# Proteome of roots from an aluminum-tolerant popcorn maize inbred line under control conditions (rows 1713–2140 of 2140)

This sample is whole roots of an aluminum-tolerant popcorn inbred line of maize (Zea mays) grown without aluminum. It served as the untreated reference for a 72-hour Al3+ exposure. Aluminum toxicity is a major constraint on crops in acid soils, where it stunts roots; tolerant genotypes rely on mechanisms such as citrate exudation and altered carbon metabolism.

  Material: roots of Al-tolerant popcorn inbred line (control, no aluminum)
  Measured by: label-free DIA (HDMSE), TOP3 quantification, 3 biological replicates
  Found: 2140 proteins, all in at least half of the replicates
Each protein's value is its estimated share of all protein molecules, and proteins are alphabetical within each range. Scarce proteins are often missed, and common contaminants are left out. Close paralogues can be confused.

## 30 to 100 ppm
A0A1X7YE53 (Uncharacterized protein); A0A1X7YHF6 (Uncharacterized protein); A0A1X7YHF8 (Multifunctional fusion protein); A0A1X7YIM9 (Uncharacterized protein); ACO35 (1-aminocyclopropane-1-carboxylate oxidase 1); ADH2 (Alcohol dehydrogenase 2); Ann7 (Annexin); aoc2 (Allene oxide cyclase 3 chloroplastic); CHIB (Endochitinase B); CPPS2 (Ent-copalyl diphosphate synthase 2, chloroplastic); DHAR3 (Dehydroascorbate reductase); EFTS (Elongation factor Ts, mitochondrial); GPN1 (NADP-dependent glyceraldehyde-3-phosphate dehydrogenase); IN2-1 (Protein IN2-1); LOC100136827 (Phosphoinositide phospholipase C); LOC100170238 (Indole-3-glycerol phosphate lyase); LOC100191272 (Phosphoglycolate phosphatase).
LOC100191314 (60S ribosomal protein L4-1); LOC100191322 (Electron transfer flavoprotein subunit alpha mitochondrial); LOC100191368 (60S ribosomal protein L7-2); LOC100191844 (Transmembrane 9 superfamily member); LOC100191894 (Shikimate dehydrogenase1); LOC100191940 (AAA-ATPase ASD mitochondrial); LOC100191950 (Glycerol-3-phosphate dehydrogenase); LOC100192068 (ADP-ribosylation factor); LOC100192472 (ADP-ribosylation factor B1B); LOC100192890 (Aldolase superfamily protein); LOC100192966 (NAD(P)-binding Rossmann-fold superfamily protein); LOC100192991 (Eukaryotic translation initiation factor 5A); LOC100193085 (Ras-related protein RABA1f); LOC100193240 (40S ribosomal protein S5-2); LOC100193253 (ATP phosphoribosyltransferase 2 chloroplastic); LOC100193556 (40S ribosomal protein S5); LOC100193699 (60S ribosomal protein L32-1).
LOC100193777 (Adenylosuccinate lyase); LOC100194055 (Aldo_ket_red domain-containing protein); LOC100194112 (40S ribosomal protein S3-1); LOC100194128 (Xylose isomerase); LOC100194136 (NPL4 family protein); LOC100216670 (Ras-related protein RABA2c); LOC100272258 (Putative carboxylesterase 2); LOC100272618 (Aldose 1-epimerase); LOC100272767 (Dihydropyrimidinase); LOC100273138 (Putative aldo-keto reductase 4); LOC100273769 (5-hydroxyisourate hydrolase); LOC100273989 (Peroxidase); LOC100274105 (Outer membrane OMP85 family protein); LOC100274227 (40S ribosomal protein S7); LOC100274310 (Serine/threonine-protein phosphatase); LOC100274341 (Acetolactate synthase); LOC100274471 (Mannose-1-phosphate guanylyltransferase 1).
LOC100274499 (GroES-like zinc-binding alcohol dehydrogenase family protein); LOC100276561 (Putative proteasome inhibitor); LOC100276695 (Osmotin-like protein OSM34); LOC100277024 (Nudix hydrolase 14 chloroplastic); LOC100278320 (NADP-dependent alkenal double bond reductase P2); LOC100279222 (Spermine synthase); LOC100279276 (Vacuolar protein sorting-associated protein 35B); LOC100279291 (Glycosyl hydrolase family protein); LOC100279424 (GLABRA2 expression modulator); LOC100279558 (Kaurene synthase4); LOC100279736 (GTP-binding protein SAR1A); LOC100279815 (Phospholipase D); LOC100279982 (Spermidine hydroxycinnamoyl transferase); LOC100280203 (Citrate synthase); LOC100280334 (Vacuolar-type H+-pyrophosphatase5); LOC100280388 (SKP1-like protein 1A); LOC100280478 (Xylanase inhibitor protein 1).
LOC100280499 (2-isopropylmalate synthase 1 chloroplastic); LOC100280801 (40S ribosomal protein S25-2); LOC100281076 ((+)-neomenthol dehydrogenase); LOC100281211 (DNA-binding protein); LOC100281280 (Peroxidase); LOC100281532 (Phenylalanine ammonia-lyase); LOC100281689 (Putative carboxylesterase 15); LOC100281708 (Cystathionine beta-lyase chloroplastic); LOC100281734 (AAA-ATPase ASD mitochondrial); LOC100281960 (60S ribosomal protein L12); LOC100282076 (Lichenase-2); LOC100282122 ((+)-neomenthol dehydrogenase); LOC100282134 (Malate dehydrogenase); LOC100282222 (Polyubiquitin 2); LOC100282342 (Peroxidase); LOC100282611 (Glycosyltransferase); LOC100282752 (Glucose-6-phosphate 1-epimerase).
LOC100282781 (Nascent polypeptide-associated complex subunit beta); LOC100282951 (Membrane steroid-binding protein 1); LOC100282953 (40S ribosomal protein S17-4); LOC100283123 (Plant intracellular Ras-group-related LRR protein 3); LOC100283140 (14-3-3-like protein); LOC100283153 (Enoyl-CoA hydratase 1, peroxisomal); LOC100283215 (14-3-3-like protein A); LOC100283340 ((DL)-glycerol-3-phosphatase 2); LOC100283364 (60S ribosomal protein L22-2); LOC100283562 (Pyridoxal kinase); LOC100283623 (Expp1 protein); LOC100283772 (Guanosine nucleotide diphosphate dissociation inhibitor); LOC100283981 (Proteasome subunit beta); LOC100284073 (Putative uridine nucleosidase 2); LOC100284211 (ATP-dependent Clp protease proteolytic subunit); LOC100284269 (Dihydrolipoyllysine-residue succinyltransferase component of 2-oxoglutarate dehydrogenase complex); LOC100284372 (Nascent polypeptide-associated complex subunit beta).
LOC100284565 (Stem 28 kDa glycoprotein); LOC100284613 (40S ribosomal protein S16); LOC100285274 (Peroxidase); LOC100285670 (Activator of 90 kDa heat shock protein ATPase); LOC100285685 (Purple acid phosphatase); LOC100285704 (Bundle sheath strands specific1); LOC100285725 (ABA-responsive protein); LOC100285843 (Probable 6-phosphogluconolactonase); LOC100286022 (Putative AMP-dependent synthetase and ligase superfamily protein); LOC100303864 (Grx_C2.1-glutaredoxin subgroup I); LOC100381785 (Putative DEAD-box ATP-dependent RNA helicase family protein); LOC100381841 (Haloacid dehalogenase-like hydrolase (HAD) superfamily protein); LOC100382068 (SEC1 family transport protein SLY1); LOC100382262 (Electron transfer flavoprotein subunit beta mitochondrial); LOC100382437 (Chaperone DNA J homolog1); LOC100382491 (Carbonic anhydrase); LOC100382538 (RNA-binding (RRM/RBD/RNP motifs) family protein).
LOC100383092 (NAD(P)-binding Rossmann-fold superfamily protein); LOC100383198 (Endosomal targeting BRO1-like domain-containing protein); LOC100383343 (Polypyrimidine tract-binding protein homolog 3); LOC100383591 (AP-4 complex subunit epsilon); LOC100384319 (DnaJ protein ERDJ2A); LOC100501482 (Trehalose-6-phosphate synthase13); LOC100501647 (Hsp70-Hsp90 organizing protein 3); LOC101027208 (Pyrophosphate-energized vacuolar membrane proton pump 1); LOC103625947 (Threonine dehydratase); LOC103627487 (Cytochrome b5); LOC103627906 (26S proteasome non-ATPase regulatory subunit 12 homolog B); LOC103629835 (Putative FAD-binding Berberine family protein); LOC103630424 (DUF1682 family protein); LOC103633204 (Glycosyltransferase); LOC103634444 (Pyruvate decarboxylase 2); LOC103634611 (23-bisphosphoglycerate-independent phosphoglycerate mutase 1); LOC103634834 (Putative carboxylesterase 15).
LOC103636362 (AP-4 complex subunit epsilon); LOC103636673 (Glycosyltransferase); LOC103637796 (Dynamin-2A); LOC103638615 (Kaurene oxidase2); LOC103646581 (Aldehyde dehydrogenase family 7 member B4); LOC103646666 (Transketolase-1 chloroplastic); LOC103646852 (Glyoxylate/hydroxypyruvate reductase HPR3); LOC103649688 (Alba DNA/RNA-binding protein); LOC103650331 (Beta-glucosidase 17); LOC103653019 (Germin-like protein); LOC103654385 (Protein AUXIN RESPONSE 4); LOC103654835 (Ubiquitin family protein); LOC113687172 (Glycine--tRNA ligase mitochondrial 1); LOC541833 (Glutathione transferase18); LOC541836 (Glutathione S-transferase); LOC541989 (Serine--tRNA ligase cytoplasmic); LOC542323 (60S acidic ribosomal protein P2-5).
LOC542328 (Vacuolar H+-translocating inorganic pyrophosphatase); LOC542764 (Superoxide dismutase); LOC732807 (Beta-glucosidase2); LOX5 (Lipoxygenase); nad5 (NADH-ubiquinone oxidoreductase chain 5); nfa103 (NAP1-related protein 2); nfa104 (Nucleosome/chromatin assembly factor A); nfc102 (Nucleosome/chromatin assembly factor C); P49727 (Cytochrome b-c1 complex subunit Rieske, mitochondrial); PDIL2-3 (Protein disulfide isomerase); PEP1 (Phosphoenolpyruvate carboxylase 1); PER42 (Peroxidase 42); PHB1 (Prohibitin); PHB2 (Prohibitin); PHYT I (Phytase); Q41741 (Eukaryotic initiation factor 4A); RAB15 (Glycine-rich RNA-binding, abscisic acid-inducible protein).
RPS4 (Small ribosomal subunit protein eS4); TUBB2 (Tubulin beta-2 chain); TUBB6 (Tubulin beta-6 chain); ZCN5 (Protein TERMINAL FLOWER 1); ZEAMMB73_Zm00001d001913 (Ubiquitin-conjugating enzyme E2 11); ZEAMMB73_Zm00001d002034 (6,7-dimethyl-8-ribityllumazine synthase); ZEAMMB73_Zm00001d003059 (Putative low-specificity L-threonine aldolase 1); ZEAMMB73_Zm00001d003081 (Glutaredoxin homolog1); ZEAMMB73_Zm00001d003083 (Isocitrate dehydrogenase); ZEAMMB73_Zm00001d003257 (26S proteasome non-ATPase regulatory subunit 6); ZEAMMB73_Zm00001d005157 (Glutamine-dependent NAD(+) synthetase); ZEAMMB73_Zm00001d005306 (Dynamin-related protein 1E); ZEAMMB73_Zm00001d005378 (Lecithin-cholesterol acyltransferase-like 1); ZEAMMB73_Zm00001d005383 (Lecithin-cholesterol acyltransferase-like 1); ZEAMMB73_Zm00001d005453 (Heteroglycan glucosidase 1); ZEAMMB73_Zm00001d005504 (Ras-related protein RABA4c); ZEAMMB73_Zm00001d005998 (Caffeoyl-CoA O-methyltransferase 1).
ZEAMMB73_Zm00001d006125 (Proteasome subunit beta type); ZEAMMB73_Zm00001d006405 (E3 ubiquitin-protein ligase CCNB1IP1-like protein); ZEAMMB73_Zm00001d006437 (Monothiol glutaredoxin-S17); ZEAMMB73_Zm00001d006476 (Aconitate hydratase); ZEAMMB73_Zm00001d006533 (Villin-4); ZEAMMB73_Zm00001d006623 (Polygalacturonase inhibitor 1); ZEAMMB73_Zm00001d006717 (SUMO-activating enzyme subunit); ZEAMMB73_Zm00001d006769 (Pentatricopeptide repeat-containing protein mitochondrial); ZEAMMB73_Zm00001d007945 (Urease); ZEAMMB73_Zm00001d008531 (Uncharacterized protein); ZEAMMB73_Zm00001d008725 (Putative DEAD-box ATP-dependent RNA helicase family protein); ZEAMMB73_Zm00001d008746 (Actin-7); ZEAMMB73_Zm00001d008788 (Eukaryotic translation initiation factor 3 subunit A); ZEAMMB73_Zm00001d009447 (ABC transporter B family member 9); ZEAMMB73_Zm00001d010050 (Cytosolic endo-beta-N-acetylglucosaminidase 1); ZEAMMB73_Zm00001d010920 (S-adenosylmethionine synthase); ZEAMMB73_Zm00001d010950 (Glutamate--cysteine ligase chloroplastic).
ZEAMMB73_Zm00001d011125 (Putative USP family protein); ZEAMMB73_Zm00001d011315 (ABC transporter G family member 40); ZEAMMB73_Zm00001d011319 (ABC transporter G family member 40); ZEAMMB73_Zm00001d011419 (Putative cytochrome P450 superfamily protein); ZEAMMB73_Zm00001d011483 (Transducin/WD40 repeat-like superfamily protein); ZEAMMB73_Zm00001d011796 (Putative mitochondrial processing peptidase alpha subunit family protein); ZEAMMB73_Zm00001d011850 (Protein MEMO1); ZEAMMB73_Zm00001d011885 (RNA-binding (RRM/RBD/RNP motifs) family protein); ZEAMMB73_Zm00001d012027 (Dynamin-related protein 3A); ZEAMMB73_Zm00001d013076 (60S ribosomal protein L4-1); ZEAMMB73_Zm00001d013417 (Exportin-2); ZEAMMB73_Zm00001d013426 (Dynamin-related protein 1C); ZEAMMB73_Zm00001d013505 (Proteasome subunit beta); ZEAMMB73_Zm00001d013618 (Phospho-2-dehydro-3-deoxyheptonate aldolase); ZEAMMB73_Zm00001d013669 (Chaperone protein dnaJ 3); ZEAMMB73_Zm00001d013777 (Myb-like domain-containing protein); ZEAMMB73_Zm00001d013995 (Peptide-N4-(N-acetyl-beta-glucosaminyl)asparagine amidase A protein).
ZEAMMB73_Zm00001d014093 (3-ketoacyl-CoA thiolase 2 peroxisomal); ZEAMMB73_Zm00001d014294 (Acetyl-CoA carboxylase 1); ZEAMMB73_Zm00001d014347 (H(+)-ATPase 5); ZEAMMB73_Zm00001d014606 (Peroxidase); ZEAMMB73_Zm00001d014614 (Xyloglucan endotransglucosylase/hydrolase); ZEAMMB73_Zm00001d014903 (Phosphoinositide phospholipase C); ZEAMMB73_Zm00001d016559 (Ubiquitin-activating enzyme E1 domain-containing protein 1); ZEAMMB73_Zm00001d016619 (Cytochrome b-c1 complex subunit Rieske, mitochondrial); ZEAMMB73_Zm00001d017520 (L-Aspartase-like family protein); ZEAMMB73_Zm00001d017676 (Acetylornithine deacetylase); ZEAMMB73_Zm00001d017979 (Dynamin-2A); ZEAMMB73_Zm00001d017985 (Pyruvate dehydrogenase E1 component alpha subunit); ZEAMMB73_Zm00001d018230 (Bifunctional D-cysteine desulfhydrase/1-aminocyclopropane-1-carboxylate deaminase mitochondrial); ZEAMMB73_Zm00001d018696 (SKU5 similar 17); ZEAMMB73_Zm00001d018859 (Ubiquitin carboxyl-terminal hydrolase 13); ZEAMMB73_Zm00001d019123 (Survival protein SurE-like phosphatase/nucleotidase); ZEAMMB73_Zm00001d019999 (40S ribosomal protein S4-3).
ZEAMMB73_Zm00001d020227 (Transducin family protein / WD-40 repeat family protein); ZEAMMB73_Zm00001d020428 (Aconitate hydratase 3 mitochondrial); ZEAMMB73_Zm00001d020821 (Pentatricopeptide repeat-containing protein); ZEAMMB73_Zm00001d021000 (ATPase 4 plasma membrane-type); ZEAMMB73_Zm00001d021132 (3-hydroxyisobutyryl-CoA hydrolase 1); ZEAMMB73_Zm00001d021292 (Imidazole glycerol phosphate synthase hisHF chloroplastic); ZEAMMB73_Zm00001d021400 (Octicosapeptide/Phox/Bem1p (PB1) domain-containing protein / tetratricopeptide repeat (TPR)-containing protein); ZEAMMB73_Zm00001d021760 (Pyrophosphate-energized vacuolar membrane proton pump 1); ZEAMMB73_Zm00001d021844 (Sodium/hydrogen exchanger 2); ZEAMMB73_Zm00001d021859 (ATP-dependent DNA helicase); ZEAMMB73_Zm00001d021901 (Stress-induced protein1); ZEAMMB73_Zm00001d021952 (Calcium-dependent lipid-binding (CaLB domain) family protein); ZEAMMB73_Zm00001d022383 (L-ascorbate peroxidase 2 cytosolic); ZEAMMB73_Zm00001d022421 (Hydroxyproline-rich glycoprotein family protein); ZEAMMB73_Zm00001d022469 (Putative histone-arginine methyltransferase 1.4); ZEAMMB73_Zm00001d022573 (26S proteasome regulatory subunit 4 homolog A); ZEAMMB73_Zm00001d022594 (Phospholipase D11).
ZEAMMB73_Zm00001d023362 (Arginine decarboxylase); ZEAMMB73_Zm00001d023376 (Aluminum-induced protein homolog1); ZEAMMB73_Zm00001d023867 (Golgin candidate 6); ZEAMMB73_Zm00001d024009 (Chaperone protein ClpC1 chloroplastic); ZEAMMB73_Zm00001d024158 (Protein RAE1); ZEAMMB73_Zm00001d024208 (Alpha-humulene/(-)-(E)-beta-caryophyllene synthase); ZEAMMB73_Zm00001d024393 (Indole-3-glycerol phosphate synthase chloroplastic); ZEAMMB73_Zm00001d024624 (Tyrosyl-tRNA synthetase); ZEAMMB73_Zm00001d024753 (Peroxidase); ZEAMMB73_Zm00001d024755 (PTI1-like tyrosine-protein kinase 3); ZEAMMB73_Zm00001d024936 (Fatty acid amide hydrolase); ZEAMMB73_Zm00001d026483 (NADPH--cytochrome P450 reductase); ZEAMMB73_Zm00001d026653 (BR-signaling kinase 3); ZEAMMB73_Zm00001d026680 (Soluble inorganic pyrophosphatase 1); ZEAMMB73_Zm00001d027612 (Glutamate--tRNA ligase cytoplasmic); ZEAMMB73_Zm00001d027876 (Omega-amidase chloroplastic); ZEAMMB73_Zm00001d028438 (Guanine-nucleotide-exchange protein).
ZEAMMB73_Zm00001d028477 (Chorismate synthase); ZEAMMB73_Zm00001d028586 (Protein TOC75-3 chloroplastic); ZEAMMB73_Zm00001d028653 (dTDP-glucose dehydratase homolog csu219); ZEAMMB73_Zm00001d028782 (Eukaryotic translation initiation factor 2 subunit alpha); ZEAMMB73_Zm00001d028801 (26S proteasome regulatory subunit 4 homolog A); ZEAMMB73_Zm00001d029036 (Hydroxyacylglutathione hydrolase cytoplasmic); ZEAMMB73_Zm00001d029087 (Sucrose synthase); ZEAMMB73_Zm00001d029307 (Triosephosphate isomerase cytosolic); ZEAMMB73_Zm00001d029708 (Glutathione S-transferase GST 30); ZEAMMB73_Zm00001d030701 (Putative ribose-5-phosphate isomerase 2); ZEAMMB73_Zm00001d030877 (Putative L-gulonolactone oxidase 6); ZEAMMB73_Zm00001d031447 (ABC transporter C family member 10); ZEAMMB73_Zm00001d031543 (Calcium-transporting ATPase); ZEAMMB73_Zm00001d031642 (ATP-dependent DNA helicase); ZEAMMB73_Zm00001d031657 (Purple acid phosphatase); ZEAMMB73_Zm00001d031986 (Transmembrane 9 superfamily member); ZEAMMB73_Zm00001d033210 (Chaperone protein dnaJ 3).
ZEAMMB73_Zm00001d033776 (Vacuolar sorting protein 39); ZEAMMB73_Zm00001d034095 (Cytochrome P450 family 81 subfamily D polypeptide 8); ZEAMMB73_Zm00001d034097 (Cytochrome P450 family 81 subfamily D polypeptide 8); ZEAMMB73_Zm00001d034128 (Peroxidase); ZEAMMB73_Zm00001d034225 (Oxysterol-binding protein-related protein 3B); ZEAMMB73_Zm00001d034422 (40S ribosomal protein S18); ZEAMMB73_Zm00001d034531 (Dihydrolipoamide acetyltransferase component of pyruvate dehydrogenase complex); ZEAMMB73_Zm00001d034914 (Protein EXPORTIN 1A); ZEAMMB73_Zm00001d035445 (Glutamate--cysteine ligase); ZEAMMB73_Zm00001d035610 (Protein transport protein Sec61 subunit beta); ZEAMMB73_Zm00001d036305 (AP-1 complex subunit gamma-1); ZEAMMB73_Zm00001d036858 (23-bisphosphoglycerate-independent phosphoglycerate mutase 1); ZEAMMB73_Zm00001d037214 (Putative ARM repeat-containing protein containing family protein); ZEAMMB73_Zm00001d037279 (Dynamin-2A); ZEAMMB73_Zm00001d037401 (Proteasome activating protein 200); ZEAMMB73_Zm00001d037481 (26S protease regulatory subunit 6A homolog A); ZEAMMB73_Zm00001d037483 (Vesicle-associated membrane protein 711).
ZEAMMB73_Zm00001d037609 (GDSL esterase/lipase); ZEAMMB73_Zm00001d037643 (Phospholipase D); ZEAMMB73_Zm00001d037768 (Threonine synthase 1 chloroplastic); ZEAMMB73_Zm00001d038045 (Aspartic proteinase A1); ZEAMMB73_Zm00001d038136 (Alpha/beta-Hydrolases superfamily protein); ZEAMMB73_Zm00001d038143 (GDSL esterase/lipase); ZEAMMB73_Zm00001d038689 (Proline iminopeptidase); ZEAMMB73_Zm00001d038865 (60S ribosomal protein L28-1); ZEAMMB73_Zm00001d039221 (Nucleoside diphosphate kinase); ZEAMMB73_Zm00001d039374 (RING-H2 finger protein ATL3); ZEAMMB73_Zm00001d039629 (Pyridoxal phosphate (PLP)-dependent transferase superfamily protein); ZEAMMB73_Zm00001d040038 (Actin-interacting protein 1-2); ZEAMMB73_Zm00001d040555 (Zea CEFD homolog1); ZEAMMB73_Zm00001d040562 (ABC transporter B family member 21); ZEAMMB73_Zm00001d040704 (ATP-dependent DNA helicase); ZEAMMB73_Zm00001d041839 (Dihydrolipoamide acetyltransferase component of pyruvate dehydrogenase complex); ZEAMMB73_Zm00001d041861 (Alpha-galactosidase).
ZEAMMB73_Zm00001d042192 (2-oxoglutarate (2OG) and Fe(II)-dependent oxygenase superfamily protein); ZEAMMB73_Zm00001d042329 (Mitochondrial import receptor subunit TOM20-4); ZEAMMB73_Zm00001d043468 (Trehalose-6-phosphate synthase6); ZEAMMB73_Zm00001d043514 (Putative 3-hydroxyisobutyrate dehydrogenase-like 1 mitochondrial); ZEAMMB73_Zm00001d044096 (Carbonic anhydrase); ZEAMMB73_Zm00001d044442 (ABC transporter G family member 40); ZEAMMB73_Zm00001d044845 (Binding); ZEAMMB73_Zm00001d045004 (LL-diaminopimelate aminotransferase chloroplastic); ZEAMMB73_Zm00001d045195 (AP-1 complex subunit gamma-1); ZEAMMB73_Zm00001d045352 (Nucleosome assembly protein 1); ZEAMMB73_Zm00001d045379 (Coatomer subunit beta'-3); ZEAMMB73_Zm00001d045389 (Putative pentatricopeptide repeat-containing protein mitochondrial); ZEAMMB73_Zm00001d045484 (Glycosyl hydrolase family 81 protein); ZEAMMB73_Zm00001d045965 (Formate dehydrogenase chloroplastic/mitochondrial); ZEAMMB73_Zm00001d046553 (Fructose-bisphosphate aldolase 7 cytosolic); ZEAMMB73_Zm00001d046560 (ATPase 8 plasma membrane-type); ZEAMMB73_Zm00001d047153 (Myosin heavy chain-related protein).
ZEAMMB73_Zm00001d047306 (Putative ubiquitin conjugation factor E4); ZEAMMB73_Zm00001d047757 (Ascorbate peroxidase-like protein); ZEAMMB73_Zm00001d047788 (Histone H2B); ZEAMMB73_Zm00001d048081 (Methionine--tRNA ligase cytoplasmic); ZEAMMB73_Zm00001d048090 (Purple acid phosphatase); ZEAMMB73_Zm00001d048292 (Omega-amidase chloroplastic); ZEAMMB73_Zm00001d048409 (Cell division control protein 48 homolog D); ZEAMMB73_Zm00001d048458 (Cell growth defect factor 2); ZEAMMB73_Zm00001d048948 (Hevein-like preproprotein); ZEAMMB73_Zm00001d049922 (Carboxypeptidase); ZEAMMB73_Zm00001d050265 (Hypersensitive-induced response protein 2); ZEAMMB73_Zm00001d050344 (Callose synthase 7); ZEAMMB73_Zm00001d050822 (CLP protease regulatory subunit CLPX3 mitochondrial); ZEAMMB73_Zm00001d051607 (Heat shock 70 kDa protein 17); ZEAMMB73_Zm00001d052079 (Lysine-ketoglutarate reductase/saccharopine dehydrogenase1); ZEAMMB73_Zm00001d052756 (Putative vesicle-associated membrane protein family protein); ZEAMMB73_Zm00001d052809 (Heat shock protein 90-5 chloroplastic).
ZEAMMB73_Zm00001d052931 (Ribosomal protein L15); ZEAMMB73_Zm00001d052991 (60S ribosomal protein L11); ZEAMMB73_Zm00001d053217 (Proteasome subunit alpha type); ZEAMMB73_Zm00001d053649 (26S protease regulatory subunit S10B homolog B); ZEAMMB73_Zm00001d053765 (Vacuolar proton pump3); ZEAMMB73_Zm00001d053894 (ILITYHIA); ZEAMMB73_Zm00001d053941 (3-isopropylmalate dehydratase large subunit); ZEAMMB73_Zm00001d053960 (3-isopropylmalate dehydratase large subunit); ZEAMMB73_Zm00001d054107 (FAM10 family protein).

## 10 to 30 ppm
IN2-2 (IN2-2 protein); LOC100192575 (2-oxoglutarate (2OG) and Fe(II)-dependent oxygenase superfamily protein); LOC100193035 (DUF6817 domain-containing protein); LOC100194385 (Xylose isomerase); LOC100274356 (Ent-cassadiene C2-hydroxylase); LOC100275297 (Alba DNA/RNA-binding protein); LOC100275493 (Carbonic anhydrase1); LOC100279360 (Subtilisin-like protease SBT1.4); LOC100280362 (Alpha/beta-Hydrolases superfamily protein); LOC100282444 (Glycylpeptide N-tetradecanoyltransferase); LOC100282547 (60S ribosomal protein L33-B); LOC100282813 (Alpha-soluble NSF attachment protein).
LOC100286063 (Chemocyanin); LOC100286359 (Bifunctional dTDP-4-dehydrorhamnose 35-epimerase/dTDP-4-dehydrorhamnose reductase); LOC100383775 (Eukaryotic translation initiation factor 3 subunit D); LOC103635265 (Methylesterase 3); LOC103648227 (AAA-ATPase ASD mitochondrial); LOC606722 (Anthranilate synthase alpha subunit 2 chloroplastic); P13867 (Alpha-amylase/trypsin inhibitor); PAL (Phenylalanine ammonia-lyase); ZEAMMB73_Zm00001d002325 (Uncharacterized protein); ZEAMMB73_Zm00001d007904 (Ubiquitin carboxyl-terminal hydrolase); ZEAMMB73_Zm00001d010852 (Translocase of chloroplast 159 chloroplastic); ZEAMMB73_Zm00001d011644 (ABC transporter B family member 9).
ZEAMMB73_Zm00001d012764 (Malic enzyme); ZEAMMB73_Zm00001d013099 (Putative carboxylesterase 15); ZEAMMB73_Zm00001d015406 (Succinate-semialdehyde dehydrogenase mitochondrial); ZEAMMB73_Zm00001d016691 (Copper transport protein CCH); ZEAMMB73_Zm00001d020134 (ABC transporter G family member 40); ZEAMMB73_Zm00001d020402 (Putative cinnamyl alcohol dehydrogenase 6); ZEAMMB73_Zm00001d020647 (Phospholipid:diacylglycerol acyltransferase 1); ZEAMMB73_Zm00001d023520 (Transducin/WD40 repeat-like superfamily protein); ZEAMMB73_Zm00001d025012 (ABC transporter G family member 34); ZEAMMB73_Zm00001d025617 (General regulatory factor2); ZEAMMB73_Zm00001d026396 (Formation of crista junctions protein 1); ZEAMMB73_Zm00001d027265 (ATPase 7 plasma membrane-type).
ZEAMMB73_Zm00001d030216 (Triosephosphate isomerase cytosolic); ZEAMMB73_Zm00001d031490 (Chaperone protein dnaJ 10); ZEAMMB73_Zm00001d031562 (Ras-related protein RABA6a); ZEAMMB73_Zm00001d036086 (Enolase); ZEAMMB73_Zm00001d036666 (Putative phosphoglucomutase cytoplasmic 1); ZEAMMB73_Zm00001d039499 (ATP-dependent 6-phosphofructokinase 4 chloroplastic); ZEAMMB73_Zm00001d039673 (DEAD-box ATP-dependent RNA helicase 14); ZEAMMB73_Zm00001d041693 (Golgin candidate 6); ZEAMMB73_Zm00001d043519 (Peptidase M28 family protein); ZEAMMB73_Zm00001d045122 (Plasma membrane ATPase); ZEAMMB73_Zm00001d045565 (Haloacid dehalogenase-like hydrolase domain-containing protein Sgpp); ZEAMMB73_Zm00001d046262 (Isocitrate dehydrogenase).
ZEAMMB73_Zm00001d047020 (ADP-ribosylation factor GTPase-activating protein AGD10); ZEAMMB73_Zm00001d047845 (Putative O-Glycosyl hydrolase superfamily protein); ZEAMMB73_Zm00001d048689 (AAA-type ATPase family protein); ZEAMMB73_Zm00001d050883 (Uncharacterized protein); ZEAMMB73_Zm00001d053684 (Citrate synthase); ZEAMMB73_Zm00001d053857 (T-complex protein 1 subunit eta).

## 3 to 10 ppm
LOC100286099 (Pyrophosphate-energized vacuolar membrane proton pump); LOC100286294 (40S ribosomal protein S14); LOC103635636 (40S ribosomal protein S12); ZEAMMB73_Zm00001d024211 (Alpha-humulene/(-)-(E)-beta-caryophyllene synthase); ZEAMMB73_Zm00001d026224 (60S ribosomal protein L12); ZEAMMB73_Zm00001d038177 (Putative carboxylesterase 17); ZEAMMB73_Zm00001d044156 (Cytochrome P450 family 72 subfamily A polypeptide 8); ZEAMMB73_Zm00001d045848 (ATP-dependent DNA helicase).